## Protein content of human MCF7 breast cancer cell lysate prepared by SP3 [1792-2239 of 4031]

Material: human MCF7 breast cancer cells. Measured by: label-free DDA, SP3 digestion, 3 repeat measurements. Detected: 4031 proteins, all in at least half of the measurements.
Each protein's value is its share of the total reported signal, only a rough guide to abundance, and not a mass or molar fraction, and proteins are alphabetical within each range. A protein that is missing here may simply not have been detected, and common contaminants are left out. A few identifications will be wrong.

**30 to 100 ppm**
gene_name,description
AAMP,Angio-associated migratory cell protein
ABCD3,ATP-binding cassette sub-family D member 3
ABHD10,"Palmitoyl-protein thioesterase ABHD10, mitochondrial"
ABR,Active breakpoint cluster region-related protein
ABRACL,Costars family protein ABRACL
ACADSB,"Short/branched chain specific acyl-CoA dehydrogenase, mitochondrial"
ACBD5,Acyl-CoA-binding domain-containing protein 5
ACOT1/ACOT2,Acyl-coenzyme A thioesterase 1
ACOT13,Acyl-coenzyme A thioesterase 13
ACSF2,"Medium-chain acyl-CoA ligase ACSF2, mitochondrial"
ACSF3,"Malonate--CoA ligase ACSF3, mitochondrial"
ACSL1,Long-chain-fatty-acid--CoA ligase 1
ACSL3,Fatty acid CoA ligase Acsl3
ADAM10,Disintegrin and metalloproteinase domain-containing protein 10
ADSL,Adenylosuccinate lyase
AKAP9,A-kinase anchor protein 9
AKR1C1,Aldo-keto reductase family 1 member C1
ALAD,Delta-aminolevulinic acid dehydratase
ALDH1B1,"Aldehyde dehydrogenase X, mitochondrial"
ALG2,"Alpha-1,3/1,6-mannosyltransferase ALG2"
AP3M1,AP-3 complex subunit mu-1
ARFGEF2,Brefeldin A-inhibited guanine nucleotide-exchange protein 2
ARHGAP35,Rho GTPase-activating protein 35
ARID1A,AT-rich interactive domain-containing protein 1A
ARIH1,E3 ubiquitin-protein ligase ARIH1
ARL6IP5,PRA1 family protein 3
ARMC10,Armadillo repeat-containing protein 10
ARMCX3,Armadillo repeat-containing X-linked protein 3
ARRB1,Beta-arrestin-1
ARSD,Arylsulfatase D
ATG3,Ubiquitin-like-conjugating enzyme ATG3
ATL2,Atlastin-2
ATP5F1EP2/ATP5F1E,"ATP synthase subunit epsilon-like protein, mitochondrial"
ATP5MK,"ATP synthase F(0) complex subunit k, mitochondrial"
ATP6V0D1,V-type proton ATPase subunit d 1
BAG5,BAG family molecular chaperone regulator 5
BANF1,Barrier-to-autointegration factor
BASP1,Brain acid soluble protein 1
BCAS1,Breast carcinoma-amplified sequence 1
BCCIP,BRCA2 and CDKN1A-interacting protein
BDH1,"D-beta-hydroxybutyrate dehydrogenase, mitochondrial"
BIRC6,Dual E2 ubiquitin-conjugating enzyme/E3 ubiquitin-protein ligase BIRC6
BRD4,Bromodomain-containing protein 4
BRIX1,Ribosome biogenesis protein BRX1 homolog
BSG,Basigin
CA12,Carbonic anhydrase 12
CALM3/CALM2/CALM1,Calmodulin-3
CARMIL1,F-actin-uncapping protein LRRC16A
CAV1,Caveolin-1
CC2D1A,Coiled-coil and C2 domain-containing protein 1A
CCDC22,Coiled-coil domain-containing protein 22
CD2AP,CD2-associated protein
CDIPT,CDP-diacylglycerol--inositol 3-phosphatidyltransferase
CDK4,Cyclin-dependent kinase 4
CEBPZ,CCAAT/enhancer-binding protein zeta
CHMP1B,Charged multivesicular body protein 1b
CHMP2A,Charged multivesicular body protein 2a
CHMP3,Charged multivesicular body protein 3
CLPB,Mitochondrial disaggregase
CMAS,N-acylneuraminate cytidylyltransferase
CMTR1,Cap-specific mRNA (nucleoside-2'-O-)-methyltransferase 1
CNPY2,Protein canopy homolog 2
COG2,Conserved oligomeric Golgi complex subunit 2
COIL,Coilin
COPS7A,COP9 signalosome complex subunit 7a
COPS7B,COP9 signalosome complex subunit 7b
COX5B,"Cytochrome c oxidase subunit 5B, mitochondrial"
CPOX,"Oxygen-dependent coproporphyrinogen-III oxidase, mitochondrial"
CROCC,Rootletin
CTCF,Transcriptional repressor CTCF
CTNNA2,Catenin alpha-2
CTR9,RNA polymerase-associated protein CTR9 homolog
CTSA,Lysosomal protective protein
CUL4A,Cullin-4A
CYB5B,Cytochrome b5 type B
DAD1,Dolichyl-diphosphooligosaccharide--protein glycosyltransferase subunit DAD1
DAP3,Small ribosomal subunit protein mS29
DBR1,Lariat debranching enzyme
DCPS,m7GpppX diphosphatase
DCTN2,Dynactin subunit 2
DCTN3,Dynactin subunit 3
DCTN4,Dynactin subunit 4
DCTPP1,dCTP pyrophosphatase 1
DCUN1D1,DCN1-like protein 1
DDAH2,Putative hydrolase DDAH2
DERA,Deoxyribose-phosphate aldolase
DHFR,Dihydrofolate reductase
DHX38,Pre-mRNA-splicing factor ATP-dependent RNA helicase PRP16
DIDO1,Death-inducer obliterator 1
DIS3,Exosome complex exonuclease RRP44
DNAJA3,"DnaJ homolog subfamily A member 3, mitochondrial"
DNAJC11,DnaJ homolog subfamily C member 11
DNAJC2,DnaJ homolog subfamily C member 2
DNAJC7,DnaJ homolog subfamily C member 7
DOCK7,Dedicator of cytokinesis protein 7
DPP7,Dipeptidyl peptidase 2
DUSP3,Dual specificity protein phosphatase 3
EEFSEC,Selenocysteine-specific elongation factor
EFL1,Elongation factor-like GTPase 1
EIF2B1,Translation initiation factor eIF2B subunit alpha
EIF2B4,Translation initiation factor eIF2B subunit delta
EIF2B5,Translation initiation factor eIF2B subunit epsilon
ELP1,Elongator complex protein 1
EMC3,ER membrane protein complex subunit 3
EML1,Echinoderm microtubule-associated protein-like 1
EML2,Echinoderm microtubule-associated protein-like 2
ENAH,Protein enabled homolog
ENY2,Transcription and mRNA export factor ENY2
EPB41L5,Band 4.1-like protein 5
EPM2AIP1,EPM2A-interacting protein 1
EPN1,Epsin-1
EPS15,Epidermal growth factor receptor substrate 15
ERAP1,Endoplasmic reticulum aminopeptidase 1
ESRP1,Epithelial splicing regulatory protein 1
EXOC1,Exocyst complex component 1
EXOC3,Exocyst complex component 3
EXOC7,Exocyst complex component 7
FADD,FAS-associated death domain protein
FANCD2,Fanconi anemia group D2 protein
FKBP1A,Peptidyl-prolyl cis-trans isomerase FKBP1A
FLAD1,FAD synthase
FLYWCH2,FLYWCH family member 2
GALNT2,Polypeptide N-acetylgalactosaminyltransferase 2
GALNT4,Polypeptide N-acetylgalactosaminyltransferase 4
GATAD2A,Transcriptional repressor p66-alpha
GBA1,Lysosomal acid glucosylceramidase
GCDH,"Glutaryl-CoA dehydrogenase, mitochondrial"
GCLC,Glutamate--cysteine ligase catalytic subunit
GFRA1,GDNF family receptor alpha-1
GLA,Alpha-galactosidase A
GLS,"Glutaminase kidney isoform, mitochondrial"
GLTP,Glycolipid transfer protein
GLYR1,Cytokine-like nuclear factor N-PAC
GNAQ,Guanine nucleotide-binding protein G(q) subunit alpha
GNG12,Guanine nucleotide-binding protein G(I)/G(S)/G(O) subunit gamma-12
GNL1,Guanine nucleotide-binding protein-like 1
GOLGA1,Golgin subfamily A member 1
GOSR2,Golgi SNAP receptor complex member 2
GREB1,Protein GREB1
GRHL2,Grainyhead-like protein 2 homolog
GRK2,Beta-adrenergic receptor kinase 1
GSTT1,Glutathione S-transferase theta-1
GTF2F1,General transcription factor IIF subunit 1
GTF3C2,General transcription factor 3C polypeptide 2
GTF3C3,General transcription factor 3C polypeptide 3
GYG1,Glycogenin-1
GYS1,"Glycogen [starch] synthase, muscle"
HACD2,Very-long-chain (3R)-3-hydroxyacyl-CoA dehydratase 2
HDHD3,Haloacid dehalogenase-like hydrolase domain-containing protein 3
HDHD5,Haloacid dehalogenase-like hydrolase domain-containing 5
HEXIM1,Protein HEXIM1
HID1,Protein HID1
HINT2,Adenosine 5'-monophosphoramidase HINT2
HMCES,Abasic site processing protein HMCES
HMGA1,High mobility group protein HMG-I/HMG-Y
HMGCL,"Hydroxymethylglutaryl-CoA lyase, mitochondrial"
HOOK2,Protein Hook homolog 2
HPCAL1/HPCA,Hippocalcin-like protein 1
HSDL2,Hydroxysteroid dehydrogenase-like protein 2
HSPA14,Heat shock 70 kDa protein 14
HTATIP2,Protein HTATIP2
HTT,Huntingtin
IGF1R,Insulin-like growth factor 1 receptor
IGSF3,Immunoglobulin superfamily member 3
ILVBL,2-hydroxyacyl-CoA lyase 2
INTS1,Integrator complex subunit 1
IRF2BPL,Probable E3 ubiquitin-protein ligase IRF2BPL
IRF3,Interferon regulatory factor 3
ITGA2,Integrin alpha-2
ITGA3,Integrin alpha-3
IWS1,Protein IWS1 homolog
KIFBP,KIF-binding protein
KLC2,Kinesin light chain 2
LACTB,"Serine beta-lactamase-like protein LACTB, mitochondrial"
LACTB2,Endoribonuclease LACTB2
LAD1,Ladinin-1
LANCL1,Glutathione S-transferase LANCL1
LAS1L,Ribosomal biogenesis protein LAS1L
LCMT1,Leucine carboxyl methyltransferase 1
LEO1,RNA polymerase-associated protein LEO1
LIMA1,LIM domain and actin-binding protein 1
LLPH,Protein LLP homolog
LNPEP,Leucyl-cystinyl aminopeptidase
LPP,Lipoma-preferred partner
LRSAM1,E3 ubiquitin-protein ligase LRSAM1
LSG1,Large subunit GTPase 1 homolog
LSM14B,Protein LSM14 homolog B
LSM2,U6 snRNA-associated Sm-like protein LSm2
LSM4,U6 snRNA-associated Sm-like protein LSm4
LSR,Lipolysis-stimulated lipoprotein receptor
LYAR,Cell growth-regulating nucleolar protein
LYPLA2,Acyl-protein thioesterase 2
LYPLAL1,Lysophospholipase-like protein 1
MACROD1,ADP-ribose glycohydrolase MACROD1
MAGT1,Dolichyl-diphosphooligosaccharide--protein glycosyltransferase subunit MAGT1
MAN1B1,"Endoplasmic reticulum mannosyl-oligosaccharide 1,2-alpha-mannosidase"
MAN2A1,Alpha-mannosidase 2
MAP7,Ensconsin
MBNL1,Muscleblind-like protein 1
MEAK7,MTOR-associated protein MEAK7
MED12,Mediator of RNA polymerase II transcription subunit 12
METTL1,tRNA (guanine-N(7)-)-methyltransferase
METTL13,eEF1A lysine and N-terminal methyltransferase
MIX23,Protein MIX23
MLPH,Melanophilin
MOB1A,MOB kinase activator 1A
MON2,Protein MON2 homolog
MORF4L1,Mortality factor 4-like protein 1
MPI,Mannose-6-phosphate isomerase
MRI1,Methylthioribose-1-phosphate isomerase
MRPL15,Large ribosomal subunit protein uL15m
MRPL37,Large ribosomal subunit protein mL37
MRPL38,Large ribosomal subunit protein mL38
MRPL39,Large ribosomal subunit protein mL39
MRPL45,Large ribosomal subunit protein mL45
MRPL46,Large ribosomal subunit protein mL46
MRPS23,Small ribosomal subunit protein mS23
MRPS31,Small ribosomal subunit protein mS31
MRPS34,Small ribosomal subunit protein mS34
MRRF,"Ribosome-recycling factor, mitochondrial"
MTHFD1L,"Monofunctional C1-tetrahydrofolate synthase, mitochondrial"
MTHFS,5-formyltetrahydrofolate cyclo-ligase
MTX1,Metaxin-1
MVK,Mevalonate kinase
MYCBP,c-Myc-binding protein
MYL6,Myosin light polypeptide 6
MYO5A,Unconventional myosin-Va
NAA10,N-alpha-acetyltransferase 10
NAA25,"N-alpha-acetyltransferase 25, NatB auxiliary subunit"
NADSYN1,Glutamine-dependent NAD(+) synthetase
NAE1,NEDD8-activating enzyme E1 regulatory subunit
NAGLU,Alpha-N-acetylglucosaminidase
NCAPG,Condensin complex subunit 3
NCOA3,Nuclear receptor coactivator 3
NDRG1,Protein NDRG1
NDUFB10,NADH dehydrogenase [ubiquinone] 1 beta subcomplex subunit 10
NDUFS6,"NADH dehydrogenase [ubiquinone] iron-sulfur protein 6, mitochondrial"
NELFA,Negative elongation factor A
NELFCD,Negative elongation factor C/D
NEMF,Ribosome quality control complex subunit NEMF
NFKB1,Nuclear factor NF-kappa-B p105 subunit
NIP7,60S ribosome subunit biogenesis protein NIP7 homolog
NIPSNAP3A,Protein NipSnap homolog 3A
NKRF,NF-kappa-B-repressing factor
NOL6,Nucleolar protein 6
NOL9,Polynucleotide 5'-hydroxyl-kinase NOL9
NOLC1,Nucleolar and coiled-body phosphoprotein 1
NOP2,28S rRNA (cytosine(4447)-C(5))-methyltransferase
NOP9,Nucleolar protein 9
NPTN,Neuroplastin
NT5DC1,5'-nucleotidase domain-containing protein 1
NTMT1,N-terminal Xaa-Pro-Lys N-methyltransferase 1
NUBP2,Cytosolic Fe-S cluster assembly factor NUBP2
NUP153,Nuclear pore complex protein Nup153
NUP160,Nuclear pore complex protein Nup160
NUP88,Nuclear pore complex protein Nup88
NUP98,Nuclear pore complex protein Nup98-Nup96
OAS3,2'-5'-oligoadenylate synthase 3
OCIAD1,OCIA domain-containing protein 1
OCIAD2,OCIA domain-containing protein 2
OSBP,Oxysterol-binding protein 1
OSBPL1A,Oxysterol-binding protein-related protein 1
OSBPL8,Oxysterol-binding protein-related protein 8
OSBPL9,Oxysterol-binding protein-related protein 9
OSTF1,Osteoclast-stimulating factor 1
P4HA1,Prolyl 4-hydroxylase subunit alpha-1
PACS1,Phosphofurin acidic cluster sorting protein 1
PAF1,RNA polymerase II-associated factor 1 homolog
PAIP1,Polyadenylate-binding protein-interacting protein 1
PANK4,4'-phosphopantetheine phosphatase
PAPOLA,Poly(A) polymerase alpha
PAWR,PRKC apoptosis WT1 regulator protein
PAXX,Protein PAXX
PBRM1,Protein polybromo-1
PCYT2,Ethanolamine-phosphate cytidylyltransferase
PDCD11,Protein RRP5 homolog
PDLIM5,PDZ and LIM domain protein 5
PEX11B,Peroxisomal membrane protein 11B
PGRMC2,Membrane-associated progesterone receptor component 2
PHIP,PH-interacting protein
PIGS,GPI-anchor transamidase component PIGS
PIGT,GPI-anchor transamidase component PIGT
PIN1,Peptidyl-prolyl cis-trans isomerase NIMA-interacting 1
PIN4,Peptidyl-prolyl cis-trans isomerase NIMA-interacting 4
PIP4K2A,Phosphatidylinositol 5-phosphate 4-kinase type-2 alpha
PIR,Pirin
PLCB3,"1-phosphatidylinositol 4,5-bisphosphate phosphodiesterase beta-3"
PLCG2,"1-phosphatidylinositol 4,5-bisphosphate phosphodiesterase gamma-2"
PLD3,5'-3' exonuclease PLD3
PLOD2,"Procollagen-lysine,2-oxoglutarate 5-dioxygenase 2"
PLOD3,Multifunctional procollagen lysine hydroxylase and glycosyltransferase LH3
PLPBP,Pyridoxal phosphate homeostasis protein
PLRG1,Pleiotropic regulator 1
PNKP,Bifunctional polynucleotide phosphatase/kinase
POFUT1,GDP-fucose protein O-fucosyltransferase 1
POGZ,Pogo transposable element with ZNF domain
POLDIP2,Polymerase delta-interacting protein 2
POLE3,DNA polymerase epsilon subunit 3
POLR1C,DNA-directed RNA polymerases I and III subunit RPAC1
POLR2H,"DNA-directed RNA polymerases I, II, and III subunit RPABC3"
POP1,Ribonucleases P/MRP protein subunit POP1
PPCS,Phosphopantothenate--cysteine ligase
PPID,Peptidyl-prolyl cis-trans isomerase D
PPM1A,Protein phosphatase 1A
PPP1R8,Nuclear inhibitor of protein phosphatase 1
PPP4R2,Serine/threonine-protein phosphatase 4 regulatory subunit 2
PQBP1,Polyglutamine-binding protein 1
PRCP,Lysosomal Pro-X carboxypeptidase
PRKAG1,5'-AMP-activated protein kinase subunit gamma-1
PRP4K,Serine/threonine-protein kinase PRP4 homolog
PRPSAP1,Phosphoribosyl pyrophosphate synthase-associated protein 1
PRRC2C,Protein PRRC2C
PRUNE1,Exopolyphosphatase PRUNE1
PRXL2A,Peroxiredoxin-like 2A
PSMG1,Proteasome assembly chaperone 1
PTPRK,Receptor-type tyrosine-protein phosphatase kappa
PURA,Transcriptional activator protein Pur-alpha
PUS1,Pseudouridylate synthase 1 homolog
PXN,Paxillin
QTRT2,Queuine tRNA-ribosyltransferase accessory subunit 2
RAB13,Ras-related protein Rab-13
RAB25,Ras-related protein Rab-25
RAB3D,Ras-related protein Rab-3D
RAB3GAP2,Rab3 GTPase-activating protein non-catalytic subunit
RBBP5,Retinoblastoma-binding protein 5
RBM17,Splicing factor 45
RBM28,RNA-binding protein 28
RBM42,RNA-binding protein 42
RBPMS,RNA-binding protein with multiple splicing
RDH11,Retinol dehydrogenase 11
RFC3,Replication factor C subunit 3
RIDA,2-iminobutanoate/2-iminopropanoate deaminase
RING1,E3 ubiquitin-protein ligase RING1
RMDN3,Regulator of microtubule dynamics protein 3
RNF114,E3 ubiquitin-protein ligase RNF114
RNF20,E3 ubiquitin-protein ligase BRE1A
RPLP2,Large ribosomal subunit protein P2
RPP30,Ribonuclease P protein subunit p30
RPRD2,Regulation of nuclear pre-mRNA domain-containing protein 2
RRAS,Ras-related protein R-Ras
RRP1B,Ribosomal RNA processing protein 1 homolog B
RTF2,Replication termination factor 2
RTN1,Reticulon-1
RUFY1,RUN and FYVE domain-containing protein 1
RXRA,Retinoic acid receptor RXR-alpha
SAMHD1,Deoxynucleoside triphosphate triphosphohydrolase SAMHD1
SARS2,"Serine--tRNA ligase, mitochondrial"
SCCPDH,Saccharopine dehydrogenase-like oxidoreductase
SCO1,"Protein SCO1 homolog, mitochondrial"
SCYL2,SCY1-like protein 2
SEC24A,Protein transport protein Sec24A
SEC24D,Protein transport protein Sec24D
SEC63,Translocation protein SEC63 homolog
SEH1L,Nucleoporin SEH1
SERF2,Small EDRK-rich factor 2
SETDB1,Histone-lysine N-methyltransferase SETDB1
SHPK,Sedoheptulokinase
SLC25A25,Mitochondrial adenyl nucleotide antiporter SLC25A25
SLC27A3,Long-chain fatty acid transport protein 3
SLC44A1,Choline transporter-like protein 1
SLC4A1AP,Kanadaptin
SLC9A1,Sodium/hydrogen exchanger 1
SLK,STE20-like serine/threonine-protein kinase
SMAP,Small acidic protein
SMARCB1,SWI/SNF-related matrix-associated actin-dependent regulator of chromatin subfamily B member 1
SMG8,Nonsense-mediated mRNA decay factor SMG8
SNRPF,Small nuclear ribonucleoprotein F
SON,Protein SON
SORT1,Sortilin
SPATS2L,SPATS2-like protein
SPCS3,Signal peptidase complex subunit 3
SPRYD4,SPRY domain-containing protein 4
SQSTM1,Sequestosome-1
SRPK2,SRSF protein kinase 2
SRSF11,Serine/arginine-rich splicing factor 11
STAMBP,STAM-binding protein
STOM,Stomatin
SUGP2,SURP and G-patch domain-containing protein 2
SUMF2,Inactive C-alpha-formylglycine-generating enzyme 2
SYPL1,Synaptophysin like 1
TAOK3,Serine/threonine-protein kinase TAO3
TATDN1,Deoxyribonuclease TATDN1
TAX1BP3,Tax1-binding protein 3
TBCE,Tubulin-specific chaperone E
TBK1,Serine/threonine-protein kinase TBK1
TBL2,Transducin beta-like protein 2
TCEAL3/TCEAL6/TCEAL5,Transcription elongation factor A protein-like 3
TDRKH,Tudor and KH domain-containing protein
TERF2IP,Telomeric repeat-binding factor 2-interacting protein 1
TES,Testin
TEX10,Testis-expressed protein 10
THOC7,THO complex subunit 7
THUMPD3,tRNA (guanine(6)-N(2))-methyltransferase THUMP3
TIGAR,"Fructose-2,6-bisphosphatase TIGAR"
TIMM13,Mitochondrial import inner membrane translocase subunit Tim13
TIMM44,Mitochondrial import inner membrane translocase subunit TIM44
TIPRL,TIP41-like protein
TMCO1,Calcium load-activated calcium channel
TMED3,Transmembrane emp24 domain-containing protein 3
TMEM214,Transmembrane protein 214
TMEM87A,Transmembrane protein 87A
TOMM22,Mitochondrial import receptor subunit TOM22 homolog
TOR1A,Torsin-1A
TP53BP1,TP53-binding protein 1
TRA2A,Transformer-2 protein homolog alpha
TRADD,Tumor necrosis factor receptor type 1-associated DEATH domain protein
TRIP12,E3 ubiquitin-protein ligase TRIP12
TRIP13,Pachytene checkpoint protein 2 homolog
TRIP6,Thyroid receptor-interacting protein 6
TSR1,Pre-rRNA-processing protein TSR1 homolog
TTC9C,Tetratricopeptide repeat protein 9C
TUBG1/TUBG2,Tubulin gamma-1 chain
TWF2,Twinfilin-2
TXNRD2,"Thioredoxin reductase 2, mitochondrial"
UBE3C,Ubiquitin-protein ligase E3C
UBE4B,Ubiquitin conjugation factor E4 B
UBL4A,Ubiquitin-like protein 4A
UBR5,E3 ubiquitin-protein ligase UBR5
UBXN4,UBX domain-containing protein 4
UBXN7,UBX domain-containing protein 7
UHRF1,E3 ubiquitin-protein ligase UHRF1
UROD,Uroporphyrinogen decarboxylase
UTRN,Utrophin
VAMP3,Vesicle-associated membrane protein 3
VANGL1,Vang-like protein 1
VCPIP1,Deubiquitinating protein VCPIP1
VPS25,Vacuolar protein-sorting-associated protein 25
VPS28,Vacuolar protein sorting-associated protein 28 homolog
WASHC4,WASH complex subunit 4
WASHC5,WASH complex subunit 5
WASL,Actin nucleation-promoting factor WASL
WDR11,WD repeat-containing protein 11
WDR18,WD repeat-containing protein 18
WDR82,WD repeat-containing protein 82
WFS1,Wolframin
XPC,DNA repair protein complementing XP-C cells
YARS2,"Tyrosine--tRNA ligase, mitochondrial"
YIPF3,Protein YIPF3
YME1L1,ATP-dependent zinc metalloprotease YME1L1
YTHDF1,YTH domain-containing family protein 1
YY1,Transcriptional repressor protein YY1
ZC3H14,Zinc finger CCCH domain-containing protein 14
ZC3H18,Zinc finger CCCH domain-containing protein 18
ZC3H4,Zinc finger CCCH domain-containing protein 4
ZFPL1,Zinc finger protein-like 1
ZMYND8,Zinc finger MYND-type containing 8
ZNF217,Zinc finger protein 217
ZNF638,Zinc finger protein 638